Title: mltB – Membrane-bound lytic murein transglycosylase B, Pseudomonas putida [Q88DM0]

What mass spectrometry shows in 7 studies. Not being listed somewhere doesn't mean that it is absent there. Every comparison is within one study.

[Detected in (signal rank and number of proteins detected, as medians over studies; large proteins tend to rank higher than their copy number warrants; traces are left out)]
  cultured cells: no. 1300 of 2000 (5 studies, 1300 to 1400)

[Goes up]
  0.5 uM PQQ vs DMSO, start-phase culture, in Pseudomonas putida KT2440 cells: 2x (n=4)
  50 uM PQQ vs DMSO, start-phase culture, in Pseudomonas putida KT2440 cells: 2.5x (n=4)

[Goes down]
  48 h vs 8 h in tubes, in Pseudomonas putida KT2440 engineered strain 2595: quantified only in tube 8 h (n=3)